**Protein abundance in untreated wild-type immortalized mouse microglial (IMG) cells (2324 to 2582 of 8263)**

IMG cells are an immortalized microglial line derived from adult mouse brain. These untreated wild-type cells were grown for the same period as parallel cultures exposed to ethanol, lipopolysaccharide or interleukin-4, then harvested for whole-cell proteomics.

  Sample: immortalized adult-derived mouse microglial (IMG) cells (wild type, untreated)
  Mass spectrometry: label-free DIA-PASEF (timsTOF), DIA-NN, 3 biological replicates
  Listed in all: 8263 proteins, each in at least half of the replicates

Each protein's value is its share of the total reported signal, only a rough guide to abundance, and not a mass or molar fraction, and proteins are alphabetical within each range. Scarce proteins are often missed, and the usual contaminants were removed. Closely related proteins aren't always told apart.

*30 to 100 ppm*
  Abhd11 (sn-1-specific diacylglycerol lipase ABHD11)
  Abitram (Protein Abitram)
  Abracl (Costars family protein ABRACL)
  Acad8 (Isobutyryl-CoA dehydrogenase, mitochondrial)
  Acadsb (Short/branched chain specific acyl-CoA dehydrogenase, mitochondrial)
  Acbd3 (Golgi resident protein GCP60)
  Actr1b (Beta-centractin)
  Afg3l1 (Mitochondrial inner membrane m-AAA protease component AFG3L1)
  Ago2 (Protein argonaute-2)
  Ahctf1 (Protein ELYS)
  Ak3 (GTP:AMP phosphotransferase AK3, mitochondrial)
  Ap2s1 (AP-2 complex subunit sigma)
  Apobr (Apolipoprotein B receptor)
  Apool (MICOS complex subunit Mic27)
  Arfgap2 (ADP-ribosylation factor GTPase-activating protein 2)
  Arhgap30 (Rho GTPase-activating protein 30)
  Arhgef1 (Rho guanine nucleotide exchange factor 1)
  Arid2 (AT-rich interactive domain-containing protein 2)
  Arl8a (ADP-ribosylation factor-like protein 8A)
  Atp6v1d (V-type proton ATPase subunit D)
  Aup1 (Lipid droplet-regulating VLDL assembly factor AUP1)
  Babam2 (BRISC and BRCA1-A complex member 2)
  Banf1 (Barrier-to-autointegration factor)
  Bid (BH3-interacting domain death agonist)
  Blm (RecQ-like DNA helicase BLM)
  Brd9 (Bromodomain-containing protein 9)
  Btf3l4 (Transcription factor BTF3 homolog 4)
  Cbl (E3 ubiquitin-protein ligase CBL)
  Ccs (Copper chaperone for superoxide dismutase)
  Cenpv (Centromere protein V)
  Chd1l (Chromodomain-helicase-DNA-binding protein 1-like)
  Chkb (Choline/ethanolamine kinase)
  Clasp2 (CLIP-associating protein 2)
  Cln5 (Bis(monoacylglycero)phosphate synthase CLN5)
  Clpp (ATP-dependent Clp protease proteolytic subunit, mitochondrial)
  Clybl (Citramalyl-CoA lyase, mitochondrial)
  Cmtm3 (CKLF-like MARVEL transmembrane domain-containing protein 3)
  Colec12 (Collectin-12)
  Commd9 (COMM domain-containing protein 9)
  Coq6 (Ubiquinone biosynthesis monooxygenase COQ6, mitochondrial)
  Coro2a (Coronin-2A)
  Cox15 (Heme A synthase COX15)
  Cox6c (Cytochrome c oxidase subunit 6C)
  Csl (Citrate synthase)
  Cst3 (Cystatin-C)
  Cstf2 (Cleavage stimulation factor subunit 2)
  Ctcf (Transcriptional repressor CTCF)
  Ctdspl2 (CTD small phosphatase-like protein 2)
  Ctnna1 (Catenin alpha-1)
  Ctr9 (RNA polymerase-associated protein CTR9 homolog)
  Cul1 (Cullin-1)
  Czib (CXXC motif containing zinc binding protein)
  Dcakd (Dephospho-CoA kinase domain-containing protein)
  Dck (Deoxycytidine kinase)
  Dctn5 (Dynactin subunit 5)
  Ddhd2 (Triacylglycerol hydrolase DDHD2)
  Ddx52 (Probable ATP-dependent RNA helicase DDX52)
  Dennd10 (DENN domain-containing protein 10)
  Dglucy (D-glutamate cyclase, mitochondrial)
  Dnajc13 (DnaJ heat shock protein family (Hsp40) member C13)
  Dnase2 (Deoxyribonuclease-2-alpha)
  Dnmt3a (DNA (cytosine-5)-methyltransferase 3A)
  Dpf2 (Zinc finger protein ubi-d4)
  Dsp (Desmoplakin)
  Dstyk (Dual serine/threonine and tyrosine protein kinase)
  Dtymk (Thymidylate kinase)
  Echdc1 (Ethylmalonyl-CoA decarboxylase)
  Eea1 (Early endosome antigen 1)
  Emc2 (ER membrane protein complex subunit 2)
  Endog (Endonuclease G, mitochondrial)
  Epn1 (Epsin-1)
  Eps8 (Epidermal growth factor receptor kinase substrate 8)
  Ercc1 (DNA excision repair protein ERCC-1)
  Eri1 (3'-5' exoribonuclease 1)
  Ermp1 (Endoplasmic reticulum metallopeptidase 1)
  Exoc5 (Exocyst complex component 5)
  Faf1 (FAS-associated factor 1)
  Fam111a (Serine protease FAM111A)
  Fkbp11 (Peptidyl-prolyl cis-trans isomerase FKBP11)
  Flot1 (Flotillin-1)
  Fmnl1 (Formin-like protein 1)
  Gab2 (GRB2-associated-binding protein 2)
  Galm (Galactose mutarotase)
  Gatd3 (Glutamine amidotransferase-like class 1 domain-containing protein 3, mitochondrial)
  Gmppa (Mannose-1-phosphate guanylyltransferase regulatory subunit alpha)
  Gna12 (Guanine nucleotide-binding protein subunit alpha-12)
  Gnpnat1 (Glucosamine 6-phosphate N-acetyltransferase)
  Gpx1 (Glutathione peroxidase 1)
  Gtpbp1 (GTP-binding protein 1)
  Haus5 (HAUS augmin-like complex subunit 5)
  Hdhd2 (Haloacid dehalogenase-like hydrolase domain-containing protein 2)
  Helb (DNA helicase B)
  Hexim1 (Protein HEXIM1)
  Hibch (3-hydroxyisobutyryl-CoA hydrolase, mitochondrial)
  Hps1 (BLOC-3 complex member HPS1)
  Ifi207 (Interferon-activated gene 207)
  Ifitm2 (Interferon-induced transmembrane protein 2)
  Ilkap (Integrin-linked kinase-associated serine/threonine phosphatase 2C)
  Ipo11 (Importin-11)
  Jmjd6 (Bifunctional arginine demethylase and lysyl-hydroxylase JMJD6)
  Kdm1a (Lysine-specific histone demethylase 1A)
  Kif2a (Kinesin-like protein KIF2A)
  Kif2c (Kinesin-like protein KIF2C)
  Kif4 (Chromosome-associated kinesin KIF4)
  Kifc1 (Kinesin-like protein KIFC1)
  Klc1 (Kinesin light chain 1)
  Klhdc4 (Kelch domain-containing protein 4)
  Lactb (Serine beta-lactamase-like protein LACTB, mitochondrial)
  Lrrc40 (Leucine-rich repeat-containing protein 40)
  Lsg1 (Large subunit GTPase 1 homolog)
  Ltn1 (E3 ubiquitin-protein ligase listerin)
  Ltv1 (Protein LTV1 homolog)
  Lypla2 (Acyl-protein thioesterase 2)
  Map2k2 (Dual specificity mitogen-activated protein kinase kinase 2)
  Map2k3 (Dual specificity mitogen-activated protein kinase kinase 3)
  Map3k20 (Mitogen-activated protein kinase kinase kinase 20)
  Mesd (LRP chaperone MESD)
  Mettl13 (eEF1A lysine and N-terminal methyltransferase)
  Morf4l2 (Mortality factor 4-like protein 2)
  Mpc1 (Mitochondrial pyruvate carrier 1)
  Mrpl2 (Large ribosomal subunit protein uL2m)
  Mrpl22 (Large ribosomal subunit protein uL22m)
  Mrpl24 (Large ribosomal subunit protein uL24m)
  Mrpl45 (Large ribosomal subunit protein mL45)
  Mrpl50 (Large ribosomal subunit protein mL50)
  Mrps10 (Small ribosomal subunit protein uS10m)
  Mrps26 (Small ribosomal subunit protein mS26)
  Mrps5 (Small ribosomal subunit protein uS5m)
  Msr1 (Macrophage scavenger receptor types I and II)
  Mtor (Serine/threonine-protein kinase mTOR)
  Myo1c (Unconventional myosin-Ic)
  Nae1 (NEDD8-activating enzyme E1 regulatory subunit)
  Nagpa (N-acetylglucosamine-1-phosphodiester alpha-N-acetylglucosaminidase)
  Nars2 (Asparaginyl-tRNA synthetase)
  Naxe (NAD(P)H-hydrate epimerase)
  Ncapg (Non-SMC condensin I complex, subunit G)
  Ncbp2 (Nuclear cap-binding protein subunit 2)
  Ndufs5 (NADH dehydrogenase [ubiquinone] iron-sulfur protein 5)
  Nherf1 (Na(+)/H(+) exchange regulatory cofactor NHE-RF1)
  Nisch (Nischarin)
  Nt5c (5'(3')-deoxyribonucleotidase, cytosolic type)
  Ntmt1 (N-terminal Xaa-Pro-Lys N-methyltransferase 1)
  Nup160 (Nuclear pore complex protein Nup160)
  Nup37 (Nucleoporin Nup37)
  Nup58 (Nucleoporin p58/p45)
  Ogfr (Opioid growth factor receptor)
  Osgep (tRNA N6-adenosine threonylcarbamoyltransferase)
  Pc (Pyruvate carboxylase, mitochondrial)
  Pdcd2 (Programmed cell death protein 2)
  Pdcd4 (Programmed cell death protein 4)
  Pde12 (2',5'-phosphodiesterase 12)
  Pdlim5 (PDZ and LIM domain protein 5)
  Pds5b (Sister chromatid cohesion protein PDS5 homolog B)
  Pef1 (Peflin)
  Pepd (Xaa-Pro dipeptidase)
  Pfdn2 (Prefoldin subunit 2)
  Pgam5 (Serine/threonine-protein phosphatase PGAM5, mitochondrial)
  Phax (Phosphorylated adapter RNA export protein)
  Phpt1 (14 kDa phosphohistidine phosphatase)
  Pik3ap1 (Phosphoinositide 3-kinase adapter protein 1)
  Pik3r6 (Phosphoinositide 3-kinase regulatory subunit 6)
  Pkn1 (Serine/threonine-protein kinase N1)
  Pola1 (DNA polymerase alpha catalytic subunit)
  Pold1 (DNA polymerase delta catalytic subunit)
  Poldip3 (Polymerase delta-interacting protein 3)
  Polr1d (DNA-directed RNA polymerases I and III subunit RPAC2)
  Polr1g (DNA-directed RNA polymerase I subunit RPA34)
  Polr2c (DNA-directed RNA polymerase II subunit RPB3)
  Polr2g (DNA-directed RNA polymerase II subunit RPB7)
  Ppip5k2 (Inositol hexakisphosphate and diphosphoinositol-pentakisphosphate kinase 2)
  Ppm1a (Protein phosphatase 1A)
  Ppp3ca (Protein phosphatase 3 catalytic subunit alpha)
  Prcp (Lysosomal Pro-X carboxypeptidase)
  Prmt3 (Protein arginine N-methyltransferase 3)
  Prodh (Proline dehydrogenase 1, mitochondrial)
  Prpf38b (Pre-mRNA-splicing factor 38B)
  Psen1 (Presenilin-1)
  Ptpn12 (Tyrosine-protein phosphatase non-receptor type 12)
  Ptpn23 (Tyrosine-protein phosphatase non-receptor type 23)
  QNG1 (Queuosine 5'-phosphate N-glycosylase/hydrolase)
  Rab3gap2 (Rab3 GTPase-activating protein non-catalytic subunit)
  Rabggta (Geranylgeranyl transferase type-2 subunit alpha)
  Rad21 (Double-strand-break repair protein rad21 homolog)
  Rasa1 (RAS p21 protein activator 1)
  Rbm26 (RNA-binding protein 26)
  Rexo2 (Oligoribonuclease, mitochondrial)
  Rftn1 (Raftlin)
  Rin3 (Ras and Rab interactor 3)
  Riox2 (Ribosomal oxygenase 2)
  Rnf214 (RING finger protein 214)
  Rnf7 (RING-box protein 2)
  Rock2 (Rho-associated protein kinase 2)
  Rrp15 (RRP15-like protein)
  Rsl24d1 (Probable ribosome biogenesis protein RLP24)
  RtcA (RNA 3'-terminal phosphate cyclase)
  Scaf11 (SR-related CTD-associated factor 11)
  Scaf4 (SR-related and CTD-associated factor 4)
  Scamp4 (Secretory carrier-associated membrane protein 4)
  Sco2 (Protein SCO2 homolog, mitochondrial)
  Sdhd (Succinate dehydrogenase [ubiquinone] cytochrome b small subunit, mitochondrial)
  Sec24d (Sec24-related gene family, member D (S. cerevisiae))
  Serpinb1a (Leukocyte elastase inhibitor A)
  Setd1a (Histone-lysine N-methyltransferase SETD1A)
  Sfxn5 (Sideroflexin-5)
  Sigmar1 (Sigma non-opioid intracellular receptor 1)
  Skic2 (Superkiller complex protein 2)
  Slc12a6 (Solute carrier family 12 member 6)
  Slc23a2 (Solute carrier family 23 member 2)
  Slc38a2 (Sodium-coupled neutral amino acid symporter 2)
  Slc44a2 (Choline transporter-like protein 2)
  Smarcb1 (SWI/SNF-related matrix-associated actin-dependent regulator of chromatin subfamily B member 1)
  Smarcd2 (SWI/SNF-related matrix-associated actin-dependent regulator of chromatin subfamily D member 2)
  Sp1 (Transcription factor Sp1)
  Spg7 (Mitochondrial inner membrane m-AAA protease component paraplegin)
  Sptlc1 (Serine palmitoyltransferase 1)
  Stk3 (Serine/threonine-protein kinase 3)
  Sun2 (SUN domain-containing protein 2)
  Suz12 (Polycomb protein Suz12)
  Swap70 (Switch-associated protein 70)
  Tbcd (Tubulin-specific chaperone D)
  Timm22 (Mitochondrial import inner membrane translocase subunit Tim22)
  Timm29 (Mitochondrial import inner membrane translocase subunit Tim29)
  Tma16 (Translation machinery-associated protein 16)
  Tma7 (Translation machinery-associated protein 7)
  Tmem11 (Transmembrane protein 11, mitochondrial)
  Tmem177 (Transmembrane protein 177)
  Tmem38b (Trimeric intracellular cation channel type B)
  Toe1 (Target of EGR1 protein 1)
  Tpd52l2 (Tumor protein D54)
  Tpk1 (Thiamine pyrophosphokinase 1)
  Tsn (Translin)
  Tst (Thiosulfate sulfurtransferase)
  Ttn (Titin)
  Tubg1 (Tubulin gamma-1 chain)
  Txn2 (Thioredoxin, mitochondrial)
  Txndc12 (Thioredoxin domain-containing protein 12)
  Txnrd2 (Thioredoxin reductase 2, mitochondrial)
  Ube2r2 (Ubiquitin-conjugating enzyme E2 R2)
  Ubr5 (E3 ubiquitin-protein ligase UBR5)
  Upf3b (UPF3 regulator of nonsense transcripts homolog B (yeast))
  Uqcrb (Cytochrome b-c1 complex subunit 7)
  Usp48 (Ubiquitin carboxyl-terminal hydrolase 48)
  Utp14a (U3 small nucleolar RNA-associated protein 14 homolog A)
  Utp14b (U3 small nucleolar RNA-associated protein 14 homolog B)
  Utrn (Utrophin)
  Vcl (Vinculin)
  Vps11 (Vacuolar protein sorting-associated protein 11 homolog)
  Vps25 (Vacuolar protein-sorting-associated protein 25)
  Vps26b (Vacuolar protein sorting-associated protein 26B)
  Vps26c (Vacuolar protein sorting-associated protein 26C)
  Wdhd1 (WD repeat and HMG-box DNA-binding protein 1)
  Wdr55 (WD repeat-containing protein 55)
  Xpo4 (Exportin-4)
  Xpo7 (Exportin-7)
  Yipf3 (Protein YIPF3)
  Ythdf3 (YTH domain-containing family protein 3)
  Zc3h11a (Zinc finger CCCH domain-containing protein 11A)
  Zfr (Zinc finger RNA-binding protein)
  Znhit6 (Box C/D snoRNA protein 1)